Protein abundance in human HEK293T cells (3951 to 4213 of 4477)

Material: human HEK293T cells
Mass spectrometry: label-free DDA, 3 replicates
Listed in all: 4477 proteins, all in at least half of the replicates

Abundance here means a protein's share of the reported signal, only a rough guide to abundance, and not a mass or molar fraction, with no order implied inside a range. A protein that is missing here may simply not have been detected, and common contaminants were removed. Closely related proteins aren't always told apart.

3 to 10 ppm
Gene,Name
AARSD1,Alanyl-tRNA editing protein Aarsd1
ABCC4,ATP-binding cassette sub-family C member 4
ACTR8,Actin-related protein 8
AGA,N(4)-(beta-N-acetylglucosaminyl)-L-asparaginase
AGTPBP1,Cytosolic carboxypeptidase 1
AK5,Adenylate kinase isoenzyme 5
AKIRIN2,Akirin-2
ALDH6A1,"Methylmalonate-semialdehyde/malonate-semialdehyde dehydrogenase [acylating], mitochondrial"
ALKBH6,Probable RNA/DNA demethylase ALKBH6
AMMECR1L,AMMECR1-like protein
AP5S1,AP-5 complex subunit sigma-1
ARID4B,AT-rich interactive domain-containing protein 4B
ARL15,ADP-ribosylation factor-like protein 15
ARL6IP6,ADP-ribosylation factor-like protein 6-interacting protein 6
ASPSCR1,Tether containing UBX domain for GLUT4
ATG5,Autophagy protein 5
ATL3,Atlastin-3
ATP2C1,Calcium-transporting ATPase type 2C member 1
ATR,Serine/threonine-protein kinase ATR
ATXN7L3B,Ataxin-7-like protein 3B
BRK1,Protein BRICK1
C18orf21,UPF0711 protein C18orf21
C2orf49,Ashwin
CAP2,Adenylyl cyclase-associated protein 2
CARD19,Caspase recruitment domain-containing protein 19
CCDC117,Coiled-coil domain-containing protein 117
CCNB2,G2/mitotic-specific cyclin-B2
CCNY,Cyclin-Y
CDK16,Cyclin-dependent kinase 16
CLGN,Calmegin
COA1,Cytochrome c oxidase assembly factor 1 homolog
COG3,Conserved oligomeric Golgi complex subunit 3
COL6A1,Collagen alpha-1(VI) chain
COMMD10,COMM domain-containing protein 10
CPT1A,"Carnitine O-palmitoyltransferase 1, liver isoform"
CRABP2,Cellular retinoic acid-binding protein 2
CST3,Cystatin-C
CYFIP2,Cytoplasmic FMR1-interacting protein 2
DCTD,Deoxycytidylate deaminase
DCUN1D4,DCN1-like protein 4
DDAH2,Putative hydrolase DDAH2
DDX28,Probable ATP-dependent RNA helicase DDX28
DHRS11,Dehydrogenase/reductase SDR family member 11
DIAPH2,Protein diaphanous homolog 2
DMAC2,Distal membrane-arm assembly complex protein 2
DNAJB11,DnaJ homolog subfamily B member 11
DPY30,Protein dpy-30 homolog
DSN1,Kinetochore-associated protein DSN1 homolog
DTL,Denticleless protein homolog
DYNLT3,Dynein light chain Tctex-type 3
ECE1,Endothelin-converting enzyme 1
EFHD1,EF-hand domain-containing protein D1
EGLN1,Egl nine homolog 1
EXO1,Exonuclease 1
FOXK2,Forkhead box protein K2
GDE1,Glycerophosphodiester phosphodiesterase 1
GFER,FAD-linked sulfhydryl oxidase ALR
GOLT1B,Vesicle transport protein GOT1B
GUSB,Beta-glucuronidase
HAUS3,HAUS augmin-like complex subunit 3
HOXA10,Homeobox protein Hox-A10
HRAS,GTPase HRas
IFT52,Intraflagellar transport protein 52 homolog
INF2,Inverted formin-2
INTS6,Integrator complex subunit 6
IRF3,Interferon regulatory factor 3
KCTD3,BTB/POZ domain-containing protein KCTD3
KIAA1191,Putative monooxygenase p33MONOX
KTI12,Protein KTI12 homolog
LYRM4,LYR motif-containing protein 4
LYSMD1,LysM and putative peptidoglycan-binding domain-containing protein 1
MAF1,Repressor of RNA polymerase III transcription MAF1 homolog
MAP7,Ensconsin
MARK3,MAP/microtubule affinity-regulating kinase 3
MBNL1,Muscleblind-like protein 1
MCM3AP,Germinal-center associated nuclear protein
MCRS1,Microspherule protein 1
MED10,Mediator of RNA polymerase II transcription subunit 10
MED22,Mediator of RNA polymerase II transcription subunit 22
METTL15,12S rRNA N(4)-cytidine methyltransferase METTL15
MPRIP,Myosin phosphatase Rho-interacting protein
MRM2,"rRNA methyltransferase 2, mitochondrial"
MRPL32,Large ribosomal subunit protein bL32m
MSRB2,"Methionine-R-sulfoxide reductase B2, mitochondrial"
MTA3,Metastasis-associated protein MTA3
NACC1,Nucleus accumbens-associated protein 1
NAT1,Arylamine N-acetyltransferase 1
NAT14,Probable N-acetyltransferase 14
NDUFC2,NADH dehydrogenase [ubiquinone] 1 subunit C2
NEFL,Neurofilament light polypeptide
NISCH,Nischarin
NRDE2,Nuclear exosome regulator NRDE2
OIP5,Protein Mis18-beta
ORMDL3,ORM1-like protein 3
PALS1,Protein PALS1
PARG,Poly(ADP-ribose) glycohydrolase
PARVA,Alpha-parvin
PBX2,Pre-B-cell leukemia transcription factor 2
PCGF1,Polycomb group RING finger protein 1
PCGF3,Polycomb group RING finger protein 3
PDLIM3,PDZ and LIM domain protein 3
PDSS2,All trans-polyprenyl-diphosphate synthase PDSS2
PEDS1,Plasmanylethanolamine desaturase 1
PHACTR4,Phosphatase and actin regulator 4
PHF14,PHD finger protein 14
PIGL,N-acetylglucosaminyl-phosphatidylinositol de-N-acetylase
POLB,DNA polymerase beta
POLR2M,"DNA-directed RNA polymerase II subunit GRINL1A, isoforms 4/5"
PPP1R14C,Protein phosphatase 1 regulatory subunit 14C
PREB,Guanine nucleotide-exchange factor SEC12
PRKCD,Protein kinase C delta type
PRKRIP1,PRKR-interacting protein 1
PTRH1,Peptidyl-tRNA hydrolase
PUS7L,Pseudouridylate synthase PUS7L
RABGEF1,Rab5 GDP/GTP exchange factor
RAF1,RAF proto-oncogene serine/threonine-protein kinase
RAI14,Ankycorbin
RBM38,RNA-binding protein 38
RBP1,Retinol-binding protein 1
RBPJ,Recombining binding protein suppressor of hairless
RBPMS2,RNA-binding protein with multiple splicing 2
RETSAT,"All-trans-retinol 13,14-reductase"
RIF1,Telomere-associated protein RIF1
RPAP2,Putative RNA polymerase II subunit B1 CTD phosphatase RPAP2
RTN2,Reticulon-2
SAC3D1,SAC3 domain-containing protein 1
SARS2,"Serine--tRNA ligase, mitochondrial"
SASS6,Spindle assembly abnormal protein 6 homolog
SCAF4,SR-related and CTD-associated factor 4
SEC23B,Protein transport protein Sec23B
SENP8,Sentrin-specific protease 8
SESN2,Sestrin-2
SETD7,Histone-lysine N-methyltransferase SETD7
SETDB1,Histone-lysine N-methyltransferase SETDB1
SINHCAF,SIN3-HDAC complex-associated factor
SLC25A21,Mitochondrial 2-oxodicarboxylate carrier
SLC33A1,Acetyl-coenzyme A transporter 1
STX6,Syntaxin-6
SURF1,Surfeit locus protein 1
SYS1,Protein SYS1 homolog
TAF2,Transcription initiation factor TFIID subunit 2
TAF4,Transcription initiation factor TFIID subunit 4
TM9SF1,Transmembrane 9 superfamily member 1
TMEM41B,Transmembrane protein 41B
TMT1B,Thiol S-methyltransferase TMT1B
TOMM40L,Mitochondrial import receptor subunit TOM40B
TRAPPC13,Trafficking protein particle complex subunit 13
TSSC4,U5 small nuclear ribonucleoprotein TSSC4
TYSND1,Peroxisomal leader peptide-processing protease
UFSP2,Ufm1-specific protease 2
UPRT,Uracil phosphoribosyltransferase homolog
VMA12,Vacuolar ATPase assembly protein VMA12
WASHC2A,WASH complex subunit 2A
WFS1,Wolframin
YTHDF1,YTH domain-containing family protein 1
ZC3H7B,Zinc finger CCCH domain-containing protein 7B
ZFYVE21,Zinc finger FYVE domain-containing protein 21
ZMYM1,Zinc finger MYM-type protein 1
ZMYM3,Zinc finger MYM-type protein 3
ZNF146,Zinc finger protein OZF
ZNF622,Cytoplasmic 60S subunit biogenesis factor ZNF622

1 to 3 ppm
Symbol,Description
ADAT2,tRNA-specific adenosine deaminase 2
AFF4,AF4/FMR2 family member 4
AGPAT2,1-acyl-sn-glycerol-3-phosphate acyltransferase beta
ARFGEF2,Brefeldin A-inhibited guanine nucleotide-exchange protein 2
ARHGAP11A,Rho GTPase-activating protein 11A
ARID1A,AT-rich interactive domain-containing protein 1A
ARMC7,Armadillo repeat-containing protein 7
ARMC9,LisH domain-containing protein ARMC9
ATP1A3,Sodium/potassium-transporting ATPase subunit alpha-3
BLOC1S5,Biogenesis of lysosome-related organelles complex 1 subunit 5
BRD3,Bromodomain-containing protein 3
CCDC50,Coiled-coil domain-containing protein 50
CENPQ,Centromere protein Q
CEP131,Centrosomal protein of 131 kDa
CHMP7,Charged multivesicular body protein 7
COMMD1,COMM domain-containing protein 1
CYBC1,Cytochrome b-245 chaperone 1
DCAF11,DDB1- and CUL4-associated factor 11
DHRS1,Dehydrogenase/reductase SDR family member 1
ECT2,Protein ECT2
ELMO2,Engulfment and cell motility protein 2
ESS2,Splicing factor ESS-2 homolog
FADS2,Acyl-CoA 6-desaturase
FBXL18,F-box/LRR-repeat protein 18
FHIP1B,FHF complex subunit HOOK-interacting protein 1B
GATB,"Glutamyl-tRNA(Gln) amidotransferase subunit B, mitochondrial"
GCAT,"2-amino-3-ketobutyrate coenzyme A ligase, mitochondrial"
GM2A,Ganglioside GM2 activator
GNPDA2,Glucosamine-6-phosphate deaminase 2
GPN2,GPN-loop GTPase 2
GSN,Gelsolin
GTPBP6,Putative GTP-binding protein 6
HMG20B,SWI/SNF-related matrix-associated actin-dependent regulator of chromatin subfamily E member 1-related
HMGA2,High mobility group protein HMGI-C
IER3IP1,Immediate early response 3-interacting protein 1
IFT22,Intraflagellar transport protein 22 homolog
INO80C,INO80 complex subunit C
JMJD8,JmjC domain-containing protein 8
KAT2A,Histone acetyltransferase KAT2A
KDM5C,Lysine-specific demethylase 5C
KIDINS220,Kinase D-interacting substrate of 220 kDa
KLHL11,Kelch-like protein 11
LCMT2,tRNA wybutosine-synthesizing protein 4
LIX1L,LIX1-like protein
MAP3K7,Mitogen-activated protein kinase kinase kinase 7
METTL21A,Protein N-lysine methyltransferase METTL21A
METTL6,tRNA N(3)-cytidine methyltransferase METTL6
MITD1,MIT domain-containing protein 1
MOCS3,Adenylyltransferase and sulfurtransferase MOCS3
MRS2,"Magnesium transporter MRS2 homolog, mitochondrial"
MSTO1,Protein misato homolog 1
MTERF4,"Transcription termination factor 4, mitochondrial"
NDFIP2,NEDD4 family-interacting protein 2
NDUFB1,NADH dehydrogenase [ubiquinone] 1 beta subcomplex subunit 1
NDUFB7,NADH dehydrogenase [ubiquinone] 1 beta subcomplex subunit 7
NMRAL1,NmrA-like family domain-containing protein 1
NPC1,NPC intracellular cholesterol transporter 1
NSL1,Kinetochore-associated protein NSL1 homolog
OXNAD1,Oxidoreductase NAD-binding domain-containing protein 1
PANK4,4'-phosphopantetheine phosphatase
PDZD8,PDZ domain-containing protein 8
PEX12,Peroxisome assembly protein 12
PHF10,PHD finger protein 10
PODXL,Podocalyxin
PPP1R14B,Protein phosphatase 1 regulatory subunit 14B
PUSL1,tRNA pseudouridine synthase-like 1
RAB6D,Ras-related protein Rab-6D
RAMAC,RNA guanine-N7 methyltransferase activating subunit
RAP1A,Ras-related protein Rap-1A
RAP2A,Ras-related protein Rap-2a
RBM27,RNA-binding protein 27
RDH10,Retinol dehydrogenase 10
RNF141,RING finger protein 141
RPL26L1,Ribosomal protein uL24-like
RPUSD1,RNA pseudouridylate synthase domain-containing protein 1
SBF1,Myotubularin-related protein 5
SCAF1,"Splicing factor, arginine/serine-rich 19"
SEC61A2,Protein transport protein Sec61 subunit alpha isoform 2
SEPTIN8,Septin-8
SLC23A2,Solute carrier family 23 member 2
SLC25A16,Solute carrier family 25 member 16
SLC25A29,Mitochondrial basic amino acids transporter
SLC39A1,Zinc transporter ZIP1
SNX30,Sorting nexin-30
SQLE,Squalene monooxygenase
STK25,Serine/threonine-protein kinase 25
SUPT3H,Transcription initiation protein SPT3 homolog
TAF12,Transcription initiation factor TFIID subunit 12
TASOR,Protein TASOR
TBK1,Serine/threonine-protein kinase TBK1
TMLHE,"Trimethyllysine dioxygenase, mitochondrial"
TOR3A,Torsin-3A
TPGS1,Tubulin polyglutamylase complex subunit 1
TRADD,Tumor necrosis factor receptor type 1-associated DEATH domain protein
TRAPPC2B,Trafficking protein particle complex subunit 2B
TRIM4,E3 ubiquitin-protein ligase TRIM4
TRIP10,Cdc42-interacting protein 4
TTC33,Tetratricopeptide repeat protein 33
UBR1,E3 ubiquitin-protein ligase UBR1
XRCC3,DNA repair protein XRCC3
YLPM1,YLP motif-containing protein 1
ZNF629,Zinc finger protein 629